Taf8 Transcription initiation factor TFIID subunit 8, Rattus norvegicus

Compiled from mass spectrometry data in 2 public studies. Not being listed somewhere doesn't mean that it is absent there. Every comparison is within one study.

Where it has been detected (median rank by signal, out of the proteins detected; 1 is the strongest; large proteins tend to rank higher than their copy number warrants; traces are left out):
• spermatocytes	#2600 of 4300 (1 study)
• spermatids	#2600 of 4200 (1 study)
• INS-1E cells	#6500 of 10000 (1 study)

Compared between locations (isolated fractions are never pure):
• Rattus norvegicus INS-1E cells | nucleus vs total lysate | 2× higher (n=3)